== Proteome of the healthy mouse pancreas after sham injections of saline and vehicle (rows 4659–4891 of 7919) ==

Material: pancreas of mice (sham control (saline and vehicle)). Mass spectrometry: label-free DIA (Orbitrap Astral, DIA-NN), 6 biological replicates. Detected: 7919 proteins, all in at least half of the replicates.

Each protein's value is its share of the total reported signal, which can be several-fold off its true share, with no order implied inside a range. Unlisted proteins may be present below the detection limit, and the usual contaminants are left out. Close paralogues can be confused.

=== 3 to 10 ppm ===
gene	protein name
Aaas	Aladin
Acss3	Acyl-CoA synthetase short-chain family member 3, mitochondrial
Aebp1	Adipocyte enhancer-binding protein 1
Afg2b	ATPase family gene 2 protein homolog B
Ahsa2	Activator of 90 kDa heat shock protein ATPase homolog 2
Aktip	AKT-interacting protein
Als2	Alsin
Anapc7	Anaphase-promoting complex subunit 7
Ankrd17	Ankyrin repeat domain-containing protein 17
Apom	Apolipoprotein M
Arg1	Arginase-1
Arhgap10	Rho GTPase-activating protein 10
Arid1a	AT-rich interactive domain-containing protein 1A
Atp8a1	Phospholipid-transporting ATPase IA
Atp9a	Probable phospholipid-transporting ATPase IIA
Atxn1	Ataxin-1
Bcl2l1	Bcl-2-like protein 1
Bdh2	Dehydrogenase/reductase SDR family member 6
Bicd1	Protein bicaudal D homolog 1
Braf	Serine/threonine-protein kinase B-raf
Bsdc1	BSD domain-containing protein 1
C1qa	Complement C1q subcomponent subunit A
C1qb	Complement C1q subcomponent subunit B
C2cd5	C2 domain-containing protein 5
C4bpa	C4b-binding protein
Casp7	Caspase-7
Ccdc91	Coiled-coil domain-containing protein 91
Ccny	Cyclin-Y
Cd44	CD44 antigen
Cdk9	Cyclin-dependent kinase 9
Cfp	Properdin
Chchd10	Coiled-coil-helix-coiled-coil-helix domain containing 10
Chchd4	Mitochondrial intermembrane space import and assembly protein 40
Chid1	Chitinase domain-containing protein 1
Chm	Rab proteins geranylgeranyltransferase component A 1
Clmn	Calmin
Cmc2	COX assembly mitochondrial protein 2 homolog
Cmc4	Cx9C motif-containing protein 4
Cnot4	CCR4-NOT transcription complex subunit 4
Coq8b	Atypical kinase COQ8B, mitochondrial
Crot	Peroxisomal carnitine O-octanoyltransferase
Cryab	Alpha-crystallin B chain
Cstf2t	Cleavage stimulation factor subunit 2 tau variant
Cwc27	Spliceosome-associated protein CWC27 homolog
Dab2ip	Disabled homolog 2-interacting protein
Ddx20	Probable ATP-dependent RNA helicase DDX20
Ddx24	ATP-dependent RNA helicase DDX24
Ddx56	Probable ATP-dependent RNA helicase DDX56
Derpc	Decreased expression in renal and prostate cancer protein
Dhcr24	Delta(24)-sterol reductase
Dhdds	Dehydrodolichyl diphosphate synthase complex subunit Dhdds
Dhx37	DEAH (Asp-Glu-Ala-His) box polypeptide 37
Dicer1	Endoribonuclease Dicer
Dimt1	Dimethyladenosine transferase
Dip2b	Disco-interacting protein 2 homolog B
Dip2c	Disco interacting protein 2 homolog C
Dolpp1	Dolichyldiphosphatase 1
Dph6	Diphthine--ammonia ligase
Dsc2	Desmocollin-2
Dvl3	Segment polarity protein dishevelled homolog DVL-3
Ecm1	Extracellular matrix protein 1
Ecsit	Evolutionarily conserved signaling intermediate in Toll pathway, mitochondrial
Edc3	Enhancer of mRNA-decapping protein 3
Elp4	Elongator complex protein 4
Erg28	Ergosterol biosynthetic protein 28 homolog
Exog	Nuclease EXOG, mitochondrial
Fads1	Acyl-CoA (8-3)-desaturase
Faim	Fas apoptotic inhibitory molecule 1
Fbln1	Fibulin-1
Fbxo6	F-box only protein 6
Fibp	Acidic fibroblast growth factor intracellular-binding protein
Fmo1	Flavin-containing monooxygenase 1
Frg1	Protein FRG1
Gas2l1	GAS2-like protein 1
Gm2663	Predicted gene 2663
Gnl3l	Guanine nucleotide-binding protein-like 3-like protein
Gpcpd1	Glycerophosphocholine phosphodiesterase GPCPD1
Hcls1	Hematopoietic lineage cell-specific protein
Hmox1	Heme oxygenase 1
Hras	GTPase HRas
Hycc2	Hyccin 2
Igf1	Insulin-like growth factor 1
Ighv1-81	Immunoglobulin heavy variable 1-81
Il6st	Interleukin-6 receptor subunit beta
Imp4	U3 small nucleolar ribonucleoprotein protein IMP4
Ing5	Inhibitor of growth protein 5
Insr	Insulin receptor
Ints1	Integrator complex subunit 1
Ints7	Integrator complex subunit 7
Ipo8	Importin-8
Irf2bp2	Interferon regulatory factor 2-binding protein 2
Kdf1	Keratinocyte differentiation factor 1
Kifap3	Kinesin-associated protein 3
Lcn2	Neutrophil gelatinase-associated lipocalin
Lias	Lipoyl synthase, mitochondrial
Lifr	Leukemia inhibitory factor receptor
Lmcd1	LIM and cysteine-rich domains protein 1
Lsp1	Lymphocyte-specific protein 1
Lsr	Lipolysis-stimulated lipoprotein receptor
Lzic	Protein LZIC
Madd	MAP kinase-activating death domain protein
Map1s	Microtubule-associated protein 1S
Marchf5	E3 ubiquitin-protein ligase MARCHF5
Max	Protein max
Mbl2	Mannose-binding protein C
Med14	Mediator of RNA polymerase II transcription subunit 14
Mfap5	Microfibrillar-associated protein 5
Mfsd6	Major facilitator superfamily domain-containing protein 6
Micu1	Calcium uptake protein 1, mitochondrial
Morc3	MORC family CW-type zinc finger protein 3
Mphosph10	U3 small nucleolar ribonucleoprotein protein MPP10
Mrpl11	Large ribosomal subunit protein uL11m
Mrpl15	Large ribosomal subunit protein uL15m
Mrpl38	Large ribosomal subunit protein mL38
Mrps2	Small ribosomal subunit protein uS2m
Mrps24	Small ribosomal subunit protein uS3m
Mrps25	Small ribosomal subunit protein mS25
Mrps33	Small ribosomal subunit protein mS33
Mvd	Diphosphomevalonate decarboxylase
Naa30	N-alpha-acetyltransferase 30
Nasp	Nuclear autoantigenic sperm protein
Ncf1	Neutrophil cytosol factor 1
Ndufaf5	Arginine-hydroxylase NDUFAF5, mitochondrial
Nelfe	Negative elongation factor E
Nhlrc3	NHL repeat-containing protein 3
Nkap	NF-kappa-B-activating protein
Nmd3	60S ribosomal export protein NMD3
Noc4l	Nucleolar complex protein 4 homolog
Nudcd3	NudC domain-containing protein 3
Nudt16l1	Tudor-interacting repair regulator protein
Nudt22	Uridine diphosphate glucose pyrophosphatase NUDT22
Oma1	Metalloendopeptidase OMA1, mitochondrial
Pbrm1	Protein polybromo-1
Pdpk1	3-phosphoinositide-dependent protein kinase 1
Pex14	Peroxisomal membrane protein PEX14
Pex16	Peroxisomal membrane protein PEX16
Plcg1	1-phosphatidylinositol 4,5-bisphosphate phosphodiesterase gamma-1
Plcl2	Inactive phospholipase C-like protein 2
Plekha7	Pleckstrin homology domain-containing family A member 7
Plekhf2	Pleckstrin homology domain-containing family F member 2
Plxdc2	Plexin domain-containing protein 2
Pou2f1	POU domain, class 2, transcription factor 1
Ppp1r37	Protein phosphatase 1 regulatory subunit 37
Ppp1r9a	Neurabin-1
Ppp4r1	Serine/threonine-protein phosphatase 4 regulatory subunit 1
Prcc	Papillary Renal Cell carcinoma (Translocation-associated)
Prg2	Bone marrow proteoglycan
Prkcb	Protein kinase C beta type
Psme3ip1	PSME3-interacting protein
Psmg2	Proteasome assembly chaperone 2
Pspc1	Paraspeckle component 1
Ptar1	Protein prenyltransferase alpha subunit repeat containing 1
Ptk7	Inactive tyrosine-protein kinase 7
Ptpra	Receptor-type tyrosine-protein phosphatase alpha
Ptprf	Receptor-type tyrosine-protein phosphatase F
Ptrh1	Probable peptidyl-tRNA hydrolase
Pxdn	Peroxidasin homolog
Pxk	PX domain-containing protein kinase-like protein
Pygm	Glycogen phosphorylase, muscle form
Q3U6N9	UPF0488 protein C8orf33 homolog
Q91WD4	UPF0415 protein C7orf25 homolog
Qki	KH domain-containing RNA-binding protein QKI
Rab26	Ras-related protein Rab-26
Rabgef1	Rab5 GDP/GTP exchange factor
Ralbp1	RalA-binding protein 1
Rap2a	Ras-related protein Rap-2a
Rbbp5	Retinoblastoma-binding protein 5
Rbm12	RNA-binding protein 12
Retn	Resistin
Rnf2	E3 ubiquitin-protein ligase RING2
Rnf213	E3 ubiquitin-protein ligase RNF213
Rnf31	E3 ubiquitin-protein ligase RNF31
Ror2	Tyrosine-protein kinase transmembrane receptor ROR2
Rps19bp1	Active regulator of SIRT1
Samd9l	Sterile alpha motif domain-containing protein 9-like
Sars2	Serine--tRNA ligase, mitochondrial
Saysd1	SAYSvFN domain-containing protein 1
Scgn	Secretagogin
Sclt1	Sodium channel and clathrin linker 1
Sco2	Protein SCO2 homolog, mitochondrial
Scrn1	Secernin-1
Sdc1	Syndecan-1
Sec14l2	SEC14-like protein 2
Serinc3	Serine incorporator 3
Shank3	SH3 and multiple ankyrin repeat domains protein 3
Slc12a4	Solute carrier family 12 member 4
Slc2a1	Solute carrier family 2, facilitated glucose transporter member 1
Slc35f6	Solute carrier family 35 member F6
Slc4a1ap	Solute carrier family 4 (anion exchanger), member 1, adaptor protein
Slc4a7	Sodium bicarbonate cotransporter 3
Slc7a11	Cystine/glutamate transporter
Slc7a3	Cationic amino acid transporter 3
Slfn5	Schlafen family member 5
Smdt1	Essential MCU regulator, mitochondrial
Sptlc2	Serine palmitoyltransferase 2
Srsf11	Serine and arginine-rich splicing factor 11
Ssh3	Protein phosphatase Slingshot homolog 3
Stap2	Signal-transducing adaptor protein 2
Stat5b	Signal transducer and activator of transcription 5B
Tasor2	Protein TASOR 2
Tbcel	Tubulin-specific chaperone cofactor E-like protein
Tbl1x	F-box-like/WD repeat-containing protein TBL1X
Tdrkh	Tudor and KH domain-containing protein
Tfb1m	Dimethyladenosine transferase 1, mitochondrial
Thoc3	THO complex subunit 3
Thoc5	THO complex subunit 5 homolog
Thoc7	THO complex subunit 7 homolog
Tigar	Fructose-2,6-bisphosphatase TIGAR
Timm10b	Mitochondrial import inner membrane translocase subunit Tim10 B
Timm8b	Mitochondrial import inner membrane translocase subunit Tim8 B
Tmem19	Transmembrane protein 19
Tmem223	Transmembrane protein 223
Top3b	DNA topoisomerase 3-beta-1
Trmt1	tRNA (guanine(26)-N(2))-dimethyltransferase
Tsc2	Tuberin
Tsc22d4	TSC22 domain family protein 4
Ttn	Titin
Ube2l6	Ubiquitin/ISG15-conjugating enzyme E2 L6
Ube2q1	Ubiquitin-conjugating enzyme E2 Q1
Ube3c	Ubiquitin-protein ligase E3C
Ubr1	E3 ubiquitin-protein ligase UBR1
Uchl1	Ubiquitin carboxyl-terminal hydrolase isozyme L1
Uprt	Uracil phosphoribosyltransferase homolog
Uros	Uroporphyrinogen-III synthase
Vipr2	Vasoactive intestinal polypeptide receptor 2
Wdr24	GATOR2 complex protein WDR24
Wdr44	WD repeat-containing protein 44
Wdr46	WD repeat-containing protein 46
Wdr75	WD repeat-containing protein 75
Wls	Protein wntless homolog
Wrnip1	ATPase WRNIP1
Xpo4	Exportin-4
Zfand2b	AN1-type zinc finger protein 2B